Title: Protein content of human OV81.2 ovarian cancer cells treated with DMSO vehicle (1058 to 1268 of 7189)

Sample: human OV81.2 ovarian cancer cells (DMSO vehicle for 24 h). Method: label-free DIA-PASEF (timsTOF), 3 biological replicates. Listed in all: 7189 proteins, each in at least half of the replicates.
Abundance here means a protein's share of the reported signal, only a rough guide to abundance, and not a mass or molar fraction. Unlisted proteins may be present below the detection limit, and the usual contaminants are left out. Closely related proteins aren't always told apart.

rank,symbol,accession,description,amount (%),found_in
1058,LARS1,Q9P2J5,"Leucine--tRNA ligase, cytoplasmic",0.019,3/3
1059,EEF1E1,O43324,Eukaryotic translation elongation factor 1 epsilon-1,0.019,3/3
1060,OBSCN,Q5VST9,Obscurin,0.019,3/3
1061,VAPB,O95292,Vesicle-associated membrane protein-associated protein B/C,0.019,3/3
1062,SCOC,Q9UIL1,Short coiled-coil protein,0.019,3/3
1063,PGRMC2,O15173,Membrane-associated progesterone receptor component 2,0.019,3/3
1064,FKBP5,Q13451,Peptidyl-prolyl cis-trans isomerase FKBP5,0.018,3/3
1065,ATP1B3,P54709,Sodium/potassium-transporting ATPase subunit beta-3,0.018,3/3
1066,DNAJB11,Q9UBS4,DnaJ homolog subfamily B member 11,0.018,3/3
1067,LARP1,Q6PKG0,La-related protein 1,0.018,3/3
1068,RAB21,Q9UL25,Ras-related protein Rab-21,0.018,3/3
1069,PTMS,P20962,Parathymosin,0.018,3/3
1070,PSMD9,O00233,26S proteasome non-ATPase regulatory subunit 9,0.018,3/3
1071,MSH6,P52701,DNA mismatch repair protein Msh6,0.018,3/3
1072,MRPS35,P82673,Small ribosomal subunit protein mS35,0.018,3/3
1073,GTPBP3,Q969Y2,"5-taurinomethyluridine-[tRNA] synthase subunit GTPB3, mitochondrial",0.018,3/3
1074,VAT1,Q99536,Synaptic vesicle membrane protein VAT-1 homolog,0.018,3/3
1075,SARNP,P82979,SAP domain-containing ribonucleoprotein,0.018,3/3
1076,COMMD1,Q8N668,COMM domain-containing protein 1,0.018,3/3
1077,NIT1,Q86X76,Deaminated glutathione amidase,0.018,3/3
1078,DDX46,Q7L014,Probable ATP-dependent RNA helicase DDX46,0.018,3/3
1079,NDUFA4,O00483,Cytochrome c oxidase subunit NDUFA4,0.018,3/3
1080,PLD3,Q8IV08,5'-3' exonuclease PLD3,0.018,3/3
1081,SNU13,P55769,NHP2-like protein 1,0.018,3/3
1082,UTP4,Q969X6,U3 small nucleolar RNA-associated protein 4 homolog,0.018,3/3
1083,MYH10,P35580,Myosin-10,0.018,3/3
1084,ATP5PF,P18859,"ATP synthase peripheral stalk subunit F6, mitochondrial",0.018,3/3
1085,GTPBP4,Q9BZE4,GTP-binding protein 4,0.018,3/3
1086,HINT1,P49773,Adenosine 5'-monophosphoramidase HINT1,0.018,3/3
1087,USP10,Q14694,Ubiquitin carboxyl-terminal hydrolase 10,0.018,3/3
1088,NAE1,Q13564,NEDD8-activating enzyme E1 regulatory subunit,0.018,3/3
1089,BOP1,Q14137,Ribosome biogenesis protein BOP1,0.018,3/3
1090,SAFB,Q15424,Scaffold attachment factor B1,0.018,3/3
1091,SNRNP40,Q96DI7,U5 small nuclear ribonucleoprotein 40 kDa protein,0.018,3/3
1092,DNAAF5,Q86Y56,Dynein axonemal assembly factor 5,0.018,3/3
1093,PGLS,O95336,6-phosphogluconolactonase,0.018,3/3
1094,COPG1,Q9Y678,Coatomer subunit gamma-1,0.018,3/3
1095,CDV3,Q9UKY7,Protein CDV3 homolog,0.018,3/3
1096,THOC3,Q96J01,THO complex subunit 3,0.018,3/3
1097,CTNNBL1,Q8WYA6,Beta-catenin-like protein 1,0.018,3/3
1098,CHERP,Q8IWX8,Calcium homeostasis endoplasmic reticulum protein,0.018,3/3
1099,RBL1,P28749,Retinoblastoma-like protein 1,0.018,3/3
1100,PBDC1,Q9BVG4,Protein PBDC1,0.018,3/3
1101,VASP,P50552,Vasodilator-stimulated phosphoprotein,0.018,3/3
1102,MRPL27,Q9P0M9,Large ribosomal subunit protein bL27m,0.018,3/3
1103,NOP16,Q9Y3C1,Nucleolar protein 16,0.018,3/3
1104,UBE2I,P63279,SUMO-conjugating enzyme UBC9,0.018,3/3
1105,CYFIP1,Q7L576,Cytoplasmic FMR1-interacting protein 1,0.018,3/3
1106,TFAM,Q00059,"Transcription factor A, mitochondrial",0.018,3/3
1107,TFAP4,Q01664,Transcription factor AP-4,0.018,3/3
1108,RSU1,Q15404,Ras suppressor protein 1,0.018,3/3
1109,TBCB,Q99426,Tubulin-folding cofactor B,0.018,3/3
1110,MRPS22,P82650,Small ribosomal subunit protein mS22,0.018,3/3
1111,HSPBP1,Q9NZL4,Hsp70-binding protein 1,0.018,3/3
1112,METAP1,P53582,Methionine aminopeptidase 1,0.018,3/3
1113,RAE1,P78406,mRNA export factor RAE1,0.018,3/3
1114,NDUFB10,O96000,NADH dehydrogenase [ubiquinone] 1 beta subcomplex subunit 10,0.018,3/3
1115,PLBD1,Q6P4A8,Phospholipase B-like 1,0.018,3/3
1116,RBM15,Q96T37,RNA-binding protein 15,0.018,3/3
1117,NUP205,Q92621,Nuclear pore complex protein Nup205,0.018,3/3
1118,NPLOC4,Q8TAT6,Nuclear protein localization protein 4 homolog,0.018,3/3
1119,UBE2K,P61086,Ubiquitin-conjugating enzyme E2 K,0.017,3/3
1120,PCYT1A,P49585,Choline-phosphate cytidylyltransferase A,0.017,3/3
1121,SNW1,Q13573,SNW domain-containing protein 1,0.017,3/3
1122,UBR4,Q5T4S7,E3 ubiquitin-protein ligase UBR4,0.017,3/3
1123,TRMT112,Q9UI30,Multifunctional methyltransferase subunit TRM112-like protein,0.017,3/3
1124,MPHOSPH10,O00566,U3 small nucleolar ribonucleoprotein protein MPP10,0.017,3/3
1125,TCOF1,Q13428,Treacle protein,0.017,3/3
1126,PPP4C,P60510,Serine/threonine-protein phosphatase 4 catalytic subunit,0.017,3/3
1127,OXCT1,P55809,"Succinyl-CoA:3-ketoacid coenzyme A transferase 1, mitochondrial",0.017,3/3
1128,SRSF11,Q05519,Serine/arginine-rich splicing factor 11,0.017,3/3
1129,DDX50,Q9BQ39,ATP-dependent RNA helicase DDX50,0.017,3/3
1130,DCTN2,Q13561,Dynactin subunit 2,0.017,3/3
1131,GLOD4,Q9HC38,Glyoxalase domain-containing protein 4,0.017,3/3
1132,RBM42,Q9BTD8,RNA-binding protein 42,0.017,3/3
1133,PGAM5,Q96HS1,"Serine/threonine-protein phosphatase PGAM5, mitochondrial",0.017,3/3
1134,DLAT,P10515,"Dihydrolipoyllysine-residue acetyltransferase component of pyruvate dehydrogenase complex, mitochondrial",0.017,3/3
1135,SNRPA,P09012,U1 small nuclear ribonucleoprotein A,0.017,3/3
1136,ATP6V1A,P38606,V-type proton ATPase catalytic subunit A,0.017,3/3
1137,KRT8,P05787,"Keratin, type II cytoskeletal 8",0.017,3/3
1138,GRB2,P62993,Growth factor receptor-bound protein 2,0.017,3/3
1139,NIP7,Q9Y221,60S ribosome subunit biogenesis protein NIP7 homolog,0.017,3/3
1140,TFB1M,Q8WVM0,"Dimethyladenosine transferase 1, mitochondrial",0.017,3/3
1141,CAPZB,P47756,F-actin-capping protein subunit beta,0.017,3/3
1142,PRPS1,P60891,Ribose-phosphate pyrophosphokinase 1,0.017,3/3
1143,FAM98B,Q52LJ0,Protein FAM98B,0.017,3/3
1144,ERO1A,Q96HE7,ERO1-like protein alpha,0.017,3/3
1145,AIFM1,O95831,"Apoptosis-inducing factor 1, mitochondrial",0.017,3/3
1146,CNBP,P62633,CCHC-type zinc finger nucleic acid binding protein,0.017,3/3
1147,NHERF1,O14745,Na(+)/H(+) exchange regulatory cofactor NHE-RF1,0.017,3/3
1148,EDF1,O60869,Endothelial differentiation-related factor 1,0.017,3/3
1149,UBE2V2,Q15819,Ubiquitin-conjugating enzyme E2 variant 2,0.017,3/3
1150,NUP37,Q8NFH4,Nucleoporin Nup37,0.017,3/3
1151,PIN1,Q13526,Peptidyl-prolyl cis-trans isomerase NIMA-interacting 1,0.017,3/3
1152,PPP5C,P53041,Serine/threonine-protein phosphatase 5,0.017,3/3
1153,MAPK3,P27361,Mitogen-activated protein kinase 3,0.017,3/3
1154,PES1,O00541,Pescadillo homolog,0.017,3/3
1155,ISG15,P05161,Ubiquitin-like protein ISG15,0.017,3/3
1156,POR,P16435,NADPH--cytochrome P450 reductase,0.017,3/3
1157,CUL2,Q13617,Cullin-2,0.017,3/3
1158,MRPS2,Q9Y399,Small ribosomal subunit protein uS2m,0.017,3/3
1159,UTP15,Q8TED0,U3 small nucleolar RNA-associated protein 15 homolog,0.017,3/3
1160,HPF1,Q9NWY4,Histone PARylation factor 1,0.017,3/3
1161,RAB8A,P61006,Ras-related protein Rab-8A,0.017,3/3
1162,CARM1,Q86X55,Histone-arginine methyltransferase CARM1,0.017,3/3
1163,MAPK1,P28482,Mitogen-activated protein kinase 1,0.017,3/3
1164,MYBBP1A,Q9BQG0,Myb-binding protein 1A,0.017,3/3
1165,SON,P18583,Protein SON,0.017,3/3
1166,ATXN3,P54252,Ataxin-3,0.017,3/3
1167,RTN3,O95197,Reticulon-3,0.017,3/3
1168,DDX27,Q96GQ7,Probable ATP-dependent RNA helicase DDX27,0.017,3/3
1169,SHPK,Q9UHJ6,Sedoheptulokinase,0.017,3/3
1170,POLR1B,Q9H9Y6,DNA-directed RNA polymerase I subunit RPA2,0.017,3/3
1171,DHX36,Q9H2U1,ATP-dependent DNA/RNA helicase DHX36,0.017,3/3
1172,PGM1,P36871,Phosphoglucomutase-1,0.017,3/3
1173,HADH,Q16836,"Hydroxyacyl-coenzyme A dehydrogenase, mitochondrial",0.017,3/3
1174,NDUFS1,P28331,"NADH-ubiquinone oxidoreductase 75 kDa subunit, mitochondrial",0.017,3/3
1175,NOP56,O00567,Nucleolar protein 56,0.017,3/3
1176,SYNM,O15061,Synemin,0.017,3/3
1177,HNRNPUL1,Q9BUJ2,Heterogeneous nuclear ribonucleoprotein U-like protein 1,0.017,3/3
1178,PEBP1,P30086,Phosphatidylethanolamine-binding protein 1,0.017,3/3
1179,NDUFB5,O43674,"NADH dehydrogenase [ubiquinone] 1 beta subcomplex subunit 5, mitochondrial",0.017,3/3
1180,IST1,P53990,IST1 homolog,0.017,3/3
1181,COLGALT1,Q8NBJ5,Procollagen galactosyltransferase 1,0.017,3/3
1182,NUTF2,P61970,Nuclear transport factor 2,0.017,3/3
1183,MANF,P55145,Mesencephalic astrocyte-derived neurotrophic factor,0.017,3/3
1184,IDH3G,P51553,"Isocitrate dehydrogenase [NAD] subunit gamma, mitochondrial",0.017,3/3
1185,NCBP1,Q09161,Nuclear cap-binding protein subunit 1,0.017,3/3
1186,MAP1B,P46821,Microtubule-associated protein 1B,0.017,3/3
1187,HPRT1,P00492,Hypoxanthine-guanine phosphoribosyltransferase,0.017,3/3
1188,CPSF6,Q16630,Cleavage and polyadenylation specificity factor subunit 6,0.017,3/3
1189,ATP5PD,O75947,"ATP synthase peripheral stalk subunit d, mitochondrial",0.017,3/3
1190,NUP43,Q8NFH3,Nucleoporin Nup43,0.017,3/3
1191,UBE2T,Q9NPD8,Ubiquitin-conjugating enzyme E2 T,0.017,3/3
1192,RRAGC,Q9HB90,Ras-related GTP-binding protein C,0.017,3/3
1193,CNN3,Q15417,Calponin-3,0.017,3/3
1194,DKC1,O60832,H/ACA ribonucleoprotein complex subunit DKC1,0.017,3/3
1195,SF1,Q15637,Splicing factor 1,0.017,3/3
1196,DDX23,Q9BUQ8,Probable ATP-dependent RNA helicase DDX23,0.017,3/3
1197,PNN,Q9H307,Pinin,0.017,3/3
1198,EIF3K,Q9UBQ5,Eukaryotic translation initiation factor 3 subunit K,0.016,3/3
1199,GPD2,P43304,"Glycerol-3-phosphate dehydrogenase, mitochondrial",0.016,3/3
1200,MRPL47,Q9HD33,Large ribosomal subunit protein uL29m,0.016,3/3
1201,MTHFD2,P13995,"Bifunctional methylenetetrahydrofolate dehydrogenase/cyclohydrolase, mitochondrial",0.016,3/3
1202,ATP5PO,P48047,"ATP synthase peripheral stalk subunit OSCP, mitochondrial",0.016,3/3
1203,MSH2,P43246,DNA mismatch repair protein Msh2,0.016,3/3
1204,TRIP12,Q14669,E3 ubiquitin-protein ligase TRIP12,0.016,3/3
1205,SLC25A1,P53007,"Tricarboxylate transport protein, mitochondrial",0.016,3/3
1206,HACD3,Q9P035,Very-long-chain (3R)-3-hydroxyacyl-CoA dehydratase 3,0.016,3/3
1207,LSM4,Q9Y4Z0,U6 snRNA-associated Sm-like protein LSm4,0.016,3/3
1208,SDHB,P21912,"Succinate dehydrogenase [ubiquinone] iron-sulfur subunit, mitochondrial",0.016,3/3
1209,CTNND1,O60716,Catenin delta-1,0.016,3/3
1210,SRP72,O76094,Signal recognition particle subunit SRP72,0.016,3/3
1211,EIF2S2,P20042,Eukaryotic translation initiation factor 2 subunit 2,0.016,3/3
1212,CTPS1,P17812,CTP synthase 1,0.016,3/3
1213,TXNL1,O43396,Thioredoxin-like protein 1,0.016,3/3
1214,TMEM167A,Q8TBQ9,Protein kish-A,0.016,3/3
1215,NFU1,Q9UMS0,"NFU1 iron-sulfur cluster scaffold homolog, mitochondrial",0.016,3/3
1216,AP2M1,Q96CW1,AP-2 complex subunit mu,0.016,3/3
1217,HK2,P52789,Hexokinase-2,0.016,3/3
1218,MRPL3,P09001,Large ribosomal subunit protein uL3m,0.016,3/3
1219,NRDC,O43847,Nardilysin,0.016,3/3
1220,KTN1,Q86UP2,Kinectin,0.016,3/3
1221,PITRM1,Q5JRX3,"Presequence protease, mitochondrial",0.016,3/3
1222,HNRNPLL,Q8WVV9,Heterogeneous nuclear ribonucleoprotein L-like,0.016,3/3
1223,CLPTM1L,Q96KA5,Lipid scramblase CLPTM1L,0.016,3/3
1224,UBA6,A0AVT1,Ubiquitin-like modifier-activating enzyme 6,0.016,3/3
1225,RPL22,P35268,Large ribosomal subunit protein eL22,0.016,3/3
1226,ATXN2L,Q8WWM7,Ataxin-2-like protein,0.016,3/3
1227,MT-ND4,P03905,NADH-ubiquinone oxidoreductase chain 4,0.016,3/3
1228,PRPF6,O94906,Pre-mRNA-processing factor 6,0.016,3/3
1229,ASF1A,Q9Y294,Histone chaperone ASF1A,0.016,3/3
1230,CAPNS1,P04632,Calpain small subunit 1,0.016,3/3
1231,TSFM,P43897,"Elongation factor Ts, mitochondrial",0.016,3/3
1232,JPT2,Q9H910,Jupiter microtubule associated homolog 2,0.016,3/3
1233,YTHDF2,Q9Y5A9,YTH domain-containing family protein 2,0.016,3/3
1234,PPP2R1B,P30154,Serine/threonine-protein phosphatase 2A 65 kDa regulatory subunit A beta isoform,0.016,3/3
1235,PYGL,P06737,"Glycogen phosphorylase, liver form",0.016,3/3
1236,COX6A1,P12074,"Cytochrome c oxidase subunit 6A1, mitochondrial",0.016,3/3
1237,RPP38,P78345,Ribonuclease P protein subunit p38,0.016,3/3
1238,TPD52,P55327,Tumor protein D52,0.016,3/3
1239,DBNL,Q9UJU6,Drebrin-like protein,0.016,3/3
1240,TLN1,Q9Y490,Talin-1,0.016,3/3
1241,CRKL,P46109,Crk-like protein,0.016,3/3
1242,CLUH,O75153,Clustered mitochondria protein homolog,0.016,3/3
1243,TMX1,Q9H3N1,Thioredoxin-related transmembrane protein 1,0.016,3/3
1244,ANPEP,P15144,Aminopeptidase N,0.016,2/3
1245,SEC22B,O75396,Vesicle-trafficking protein SEC22b,0.016,3/3
1246,TNPO3,Q9Y5L0,Transportin-3,0.016,3/3
1247,USO1,O60763,General vesicular transport factor p115,0.016,3/3
1248,MTREX,P42285,Exosome RNA helicase MTR4,0.016,3/3
1249,WDR46,O15213,WD repeat-containing protein 46,0.016,3/3
1250,SAE1,Q9UBE0,SUMO-activating enzyme subunit 1,0.016,3/3
1251,CBS,P35520,Cystathionine beta-synthase,0.016,3/3
1252,UBAP2,Q5T6F2,Ubiquitin-associated protein 2,0.016,3/3
1253,ARHGAP1,Q07960,Rho GTPase-activating protein 1,0.016,3/3
1254,MAP2K2,P36507,Dual specificity mitogen-activated protein kinase kinase 2,0.016,3/3
1255,NMT1,P30419,Glycylpeptide N-tetradecanoyltransferase 1,0.016,3/3
1256,NAGK,Q9UJ70,N-acetyl-D-glucosamine kinase,0.016,3/3
1257,EBP,Q15125,"3-beta-hydroxysteroid-Delta(8),Delta(7)-isomerase",0.016,3/3
1258,STUB1,Q9UNE7,E3 ubiquitin-protein ligase CHIP,0.016,3/3
1259,SEC13,P55735,Protein SEC13 homolog,0.016,3/3
1260,CPSF7,Q8N684,Cleavage and polyadenylation specificity factor subunit 7,0.016,3/3
1261,PSMD5,Q16401,26S proteasome non-ATPase regulatory subunit 5,0.016,3/3
1262,LYPLA2,O95372,Acyl-protein thioesterase 2,0.016,3/3
1263,NIF3L1,Q9GZT8,NIF3-like protein 1,0.016,3/3
1264,HKDC1,Q2TB90,Hexokinase HKDC1,0.016,3/3
1265,TOMM70,O94826,Mitochondrial import receptor subunit TOM70,0.016,3/3
1266,EXOSC4,Q9NPD3,Exosome complex component RRP41,0.016,3/3
1267,ARL8B,Q9NVJ2,ADP-ribosylation factor-like protein 8B,0.016,3/3
1268,RNF6,Q9Y252,E3 ubiquitin-protein ligase RNF6,0.016,2/3